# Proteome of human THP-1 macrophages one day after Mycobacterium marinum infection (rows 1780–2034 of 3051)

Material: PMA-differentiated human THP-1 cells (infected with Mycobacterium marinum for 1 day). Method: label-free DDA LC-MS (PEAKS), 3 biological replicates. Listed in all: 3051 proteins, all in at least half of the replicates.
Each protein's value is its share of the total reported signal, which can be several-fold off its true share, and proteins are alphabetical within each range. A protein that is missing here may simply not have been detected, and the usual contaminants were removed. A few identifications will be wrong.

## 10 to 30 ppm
ABCD1 – ATP-binding cassette sub-family D member 1
ABCD3 – ATP-binding cassette sub-family D member 3
ABHD10 – Palmitoyl-protein thioesterase ABHD10, mitochondrial
ABRAXAS2 – BRISC complex subunit Abraxas 2
ACP3 – Prostatic acid phosphatase
ACTR1B – Beta-centractin
ADPRS – ADP-ribosylhydrolase ARH3
ALAD – Delta-aminolevulinic acid dehydratase
AP3M1 – AP-3 complex subunit mu-1
APOBEC3G – DNA dC->dU-editing enzyme APOBEC-3G
APOE – Apolipoprotein E
APOOL – MICOS complex subunit MIC27
ARHGAP15 – Rho GTPase-activating protein 15
ARHGEF6 – Rho guanine nucleotide exchange factor 6
ARHGEF7 – Rho guanine nucleotide exchange factor 7
ARL6IP1 – ADP-ribosylation factor-like protein 6-interacting protein 1
ARMT1 – Damage-control phosphatase ARMT1
ARSA – Arylsulfatase A
ASMTL – Probable bifunctional dTTP/UTP pyrophosphatase/methyltransferase protein
ASNS – Asparagine synthetase [glutamine-hydrolyzing]
ATG5 – Autophagy protein 5
ATP6AP2 – Renin receptor
ATP6V0A1 – V-type proton ATPase 116 kDa subunit a 1
AUP1 – Lipid droplet-regulating VLDL assembly factor AUP1
BACC1 – BPTF-associated chromatin complex component 1
BCAP29 – B-cell receptor-associated protein 29
BYSL – Bystin
C11orf54 – Ester hydrolase C11orf54
CASP7 – Caspase-7
CCDC124 – Coiled-coil domain-containing protein 124
CD36 – Platelet glycoprotein 4
CDK11A – Cyclin-dependent kinase 11A
CDKN2AIP – CDKN2A-interacting protein
CENPV – Centromere protein V
CHID1 – Chitinase domain-containing protein 1
CHMP4A – Charged multivesicular body protein 4a
CLASP1 – CLIP-associating protein 1
CLN6 – Ceroid-lipofuscinosis neuronal protein 6
CLPX – ATP-dependent clpX-like chaperone, mitochondrial
COASY – Bifunctional coenzyme A synthase
COL6A1 – Collagen alpha-1(VI) chain
COPS6 – COP9 signalosome complex subunit 6
COPS8 – COP9 signalosome complex subunit 8
COQ9 – Ubiquinone biosynthesis protein COQ9, mitochondrial
COX6B1 – Cytochrome c oxidase subunit 6B1
CPSF3 – Cleavage and polyadenylation specificity factor subunit 3
CRIP1 – Cysteine-rich protein 1
CRK – Adapter molecule crk
CTSA – Lysosomal protective protein
CUL3 – Cullin-3
CXorf38 – Uncharacterized protein CXorf38
CYB5R1 – NADH-cytochrome b5 reductase 1
DBT – Lipoamide acyltransferase component of branched-chain alpha-keto acid dehydrogenase complex, mitochondrial
DCK – Deoxycytidine kinase
DCTD – Deoxycytidylate deaminase
DCTN6 – Dynactin subunit 6
DCXR – L-xylulose reductase
DDX39A – ATP-dependent RNA helicase DDX39A
DDX3Y – ATP-dependent RNA helicase DDX3Y
DDX54 – ATP-dependent RNA helicase DDX54
DERA – Deoxyribose-phosphate aldolase
DNAJC2 – DnaJ homolog subfamily C member 2
DPM3 – Dolichol-phosphate mannosyltransferase subunit 3
EEF1E1 – Eukaryotic translation elongation factor 1 epsilon-1
EMC7 – Endoplasmic reticulum membrane protein complex subunit 7
ENDOD1 – Endonuclease domain-containing 1 protein
ERGIC2 – Endoplasmic reticulum-Golgi intermediate compartment protein 2
ERGIC3 – Endoplasmic reticulum-Golgi intermediate compartment protein 3
FAF2 – FAS-associated factor 2
FAM136A – Protein FAM136A
FAM162A – Protein FAM162A
FAM3C – Protein FAM3C
FIS1 – Mitochondrial fission 1 protein
FTSJ3 – pre-rRNA 2'-O-ribose RNA methyltransferase FTSJ3
FUT8 – Alpha-(1,6)-fucosyltransferase
FXR1 – RNA-binding protein FXR1
GLA – Alpha-galactosidase A
GLRX – Glutaredoxin-1
GLRX5 – Glutaredoxin-related protein 5, mitochondrial
GNB4 – Guanine nucleotide-binding protein subunit beta-4
GNPDA1 – Glucosamine-6-phosphate deaminase 1
GOLGA3 – Golgin subfamily A member 3
GOLIM4 – Golgi integral membrane protein 4
GOSR1 – Golgi SNAP receptor complex member 1
GPS1 – COP9 signalosome complex subunit 1
GRIPAP1 – GRIP1-associated protein 1
GSR – Glutathione reductase, mitochondrial
H1-4 – Histone H1.4
H2AC20 – Histone H2A type 2-C
HDAC1 – Histone deacetylase 1
HDAC2 – Histone deacetylase 2
HDHD2 – Haloacid dehalogenase-like hydrolase domain-containing protein 2
HERC4 – Probable E3 ubiquitin-protein ligase HERC4
HMGN1 – Non-histone chromosomal protein HMG-14
HMOX2 – Heme oxygenase 2
IDE – Insulin-degrading enzyme
IFIT5 – Interferon-induced protein with tetratricopeptide repeats 5
INF2 – Inverted formin-2
IRF2BP2 – Interferon regulatory factor 2-binding protein 2
ITM2B – Integral membrane protein 2B
KGD4 – Alpha-ketoglutarate dehydrogenase component 4
KPNA6 – Importin subunit alpha-7
LGALS8 – Galectin-8
LIMA1 – LIM domain and actin-binding protein 1
LPXN – Leupaxin
LSM1 – U6 snRNA-associated Sm-like protein LSm1
LSM12 – Protein LSM12
LSM8 – U6 snRNA-associated Sm-like protein LSm8
MAGED2 – Melanoma-associated antigen D2
MBP – Myelin basic protein
MCFD2 – Multiple coagulation factor deficiency protein 2
MCU – Calcium uniporter protein, mitochondrial
ME1 – NADP-dependent malic enzyme
MEMO1 – Protein MEMO1
MMGT1 – ER membrane protein complex subunit 5
MNDA – Myeloid cell nuclear differentiation antigen
MPDU1 – Mannose-P-dolichol utilization defect 1 protein
MPST – 3-mercaptopyruvate sulfurtransferase
MRPL1 – Large ribosomal subunit protein uL1m
MRPL16 – Large ribosomal subunit protein uL16m
MRPL37 – Large ribosomal subunit protein mL37
MRPL49 – Large ribosomal subunit protein mL49
MRPL50 – Large ribosomal subunit protein mL50
MRPS7 – Small ribosomal subunit protein uS7m
MRTO4 – mRNA turnover protein 4 homolog
MTSS1 – Protein MTSS 1
MYO9B – Unconventional myosin-IXb
NAA50 – N-alpha-acetyltransferase 50
NADK2 – NAD kinase 2, mitochondrial
NAPG – Gamma-soluble NSF attachment protein
NDUFA2 – NADH dehydrogenase [ubiquinone] 1 alpha subcomplex subunit 2
NDUFA7 – NADH dehydrogenase [ubiquinone] 1 alpha subcomplex subunit 7
NDUFB4 – NADH dehydrogenase [ubiquinone] 1 beta subcomplex subunit 4
NDUFS7 – NADH dehydrogenase [ubiquinone] iron-sulfur protein 7, mitochondrial
NDUFS8 – NADH dehydrogenase [ubiquinone] iron-sulfur protein 8, mitochondrial
NECTIN2 – Nectin-2
NENF – Neudesin
NEU1 – Sialidase-1
NFKB1 – Nuclear factor NF-kappa-B p105 subunit
NFU1 – NFU1 iron-sulfur cluster scaffold homolog, mitochondrial
NIPSNAP2 – Protein NipSnap homolog 2
NOB1 – RNA-binding protein NOB1
NOLC1 – Nucleolar and coiled-body phosphoprotein 1
NSDHL – Sterol-4-alpha-carboxylate 3-dehydrogenase, decarboxylating
NT5C2 – Cytosolic purine 5'-nucleotidase
NUB1 – NEDD8 ultimate buster 1
NUFIP2 – FMR1-interacting protein NUFIP2
NUP160 – Nuclear pore complex protein Nup160
NUP35 – Nucleoporin NUP35
NUP43 – Nucleoporin Nup43
NUP50 – Nuclear pore complex protein Nup50
NUP62 – Nuclear pore glycoprotein p62
NUP98 – Nuclear pore complex protein Nup98-Nup96
OTULIN – Ubiquitin thioesterase otulin
OXA1L – Mitochondrial inner membrane protein OXA1L
OXSR1 – Serine/threonine-protein kinase OSR1
PAFAH1B3 – Platelet-activating factor acetylhydrolase IB subunit alpha1
PBXIP1 – Pre-B-cell leukemia transcription factor-interacting protein 1
PDS5B – Sister chromatid cohesion protein PDS5 homolog B
PGP – Glycerol-3-phosphate phosphatase
PGRMC1 – Membrane-associated progesterone receptor component 1
PHPT1 – 14 kDa phosphohistidine phosphatase
PIK3R1 – Phosphatidylinositol 3-kinase regulatory subunit alpha
PKN1 – Serine/threonine-protein kinase N1
PLOD1 – Procollagen-lysine,2-oxoglutarate 5-dioxygenase 1
PLRG1 – Pleiotropic regulator 1
PMVK – Phosphomevalonate kinase
POLDIP3 – Polymerase delta-interacting protein 3
POLR2A – DNA-directed RNA polymerase II subunit RPB1
PPIG – Peptidyl-prolyl cis-trans isomerase G
PPP1CB – Serine/threonine-protein phosphatase PP1-beta catalytic subunit
PPP2R5D – Serine/threonine-protein phosphatase 2A 56 kDa regulatory subunit delta isoform
PRPF6 – Pre-mRNA-processing factor 6
PRPS1 – Ribose-phosphate pyrophosphokinase 1
PSAP – Prosaposin
PSMD10 – 26S proteasome non-ATPase regulatory subunit 10
PTDSS1 – Phosphatidylserine synthase 1
PTGES2 – Prostaglandin E synthase 2
PTPN1 – Tyrosine-protein phosphatase non-receptor type 1
PYCR3 – Pyrroline-5-carboxylate reductase 3
RAB1A – Ras-related protein Rab-1A
RAB5A – Ras-related protein Rab-5A
RAB9A – Ras-related protein Rab-9A
RABL6 – Rab-like protein 6
RAD21 – Double-strand-break repair protein rad21 homolog
RAD23A – UV excision repair protein RAD23 homolog A
RAP2B – Ras-related protein Rap-2b
RBM15 – RNA-binding protein 15
RELA – Transcription factor p65
REPS1 – RalBP1-associated Eps domain-containing protein 1
RER1 – Protein RER1
RIC8A – Chaperone Ric-8A
RIMOC1 – RAB7A-interacting MON1-CCZ1 complex subunit 1
RNASEH2C – Ribonuclease H2 subunit C
RNF114 – E3 ubiquitin-protein ligase RNF114
RPAP3 – RNA polymerase II-associated protein 3
RPF2 – Ribosome production factor 2 homolog
RPL37A – Large ribosomal subunit protein eL43
RRS1 – Ribosome biogenesis regulatory protein homolog
SAR1B – Small COPII coat GTPase SAR1B
SCYL1 – N-terminal kinase-like protein
SDF4 – 45 kDa calcium-binding protein
SEL1L – Protein sel-1 homolog 1
SELENOH – Selenoprotein H
SEMA7A – Semaphorin-7A
SERPINB6 – Serpin B6
SHTN1 – Shootin-1
SIGMAR1 – Sigma non-opioid intracellular receptor 1
SIL1 – Nucleotide exchange factor SIL1
SIRPA – Tyrosine-protein phosphatase non-receptor type substrate 1
SLC25A10 – Mitochondrial dicarboxylate carrier
SLC30A1 – Proton-coupled zinc antiporter SLC30A1
SMARCC1 – SWI/SNF complex subunit SMARCC1
SMS – Spermine synthase
SNRPB2 – U2 small nuclear ribonucleoprotein B''
SNX12 – Sorting nexin-12
STAT6 – Signal transducer and activator of transcription 6
STING1 – Stimulator of interferon genes protein
STK24 – Serine/threonine-protein kinase 24
SUPT4H1 – Transcription elongation factor SPT4
SYNGR2 – Synaptogyrin-2
TAOK3 – Serine/threonine-protein kinase TAO3
TCEA1 – Transcription elongation factor A protein 1
TDO2 – Tryptophan 2,3-dioxygenase
TFCP2 – Alpha-globin transcription factor CP2
TLN2 – Talin-2
TMPO – Lamina-associated polypeptide 2, isoform alpha
TNFAIP8 – Tumor necrosis factor alpha-induced protein 8
TNPO3 – Transportin-3
TOLLIP – Toll-interacting protein
TP53RK – EKC/KEOPS complex subunit TP53RK
TRAM1 – Translocating chain-associated membrane protein 1
TRIP6 – Thyroid receptor-interacting protein 6
TRMT112 – Multifunctional methyltransferase subunit TRM112-like protein
TSFM – Elongation factor Ts, mitochondrial
TSG101 – Tumor susceptibility gene 101 protein
TWF1 – Twinfilin-1
TYK2 – Non-receptor tyrosine-protein kinase TYK2
UBXN4 – UBX domain-containing protein 4
UBXN7 – UBX domain-containing protein 7
UNC93B1 – Protein unc-93 homolog B1
VAMP3 – Vesicle-associated membrane protein 3
VAPB – Vesicle-associated membrane protein-associated protein B/C
VAV1 – Proto-oncogene vav
WDR26 – WD repeat-containing protein 26
WDR77 – Methylosome protein WDR77
XPOT – Exportin-T
XRCC1 – DNA repair protein XRCC1
YBX3 – Y-box-binding protein 3
YKT6 – Synaptobrevin homolog YKT6
YLPM1 – YLP motif-containing protein 1
ZC3H4 – Zinc finger CCCH domain-containing protein 4
ZNFX1 – NFX1-type zinc finger-containing protein 1
ZNG1B – Zinc-regulated GTPase metalloprotein activator 1B
ZPR1 – Zinc finger protein ZPR1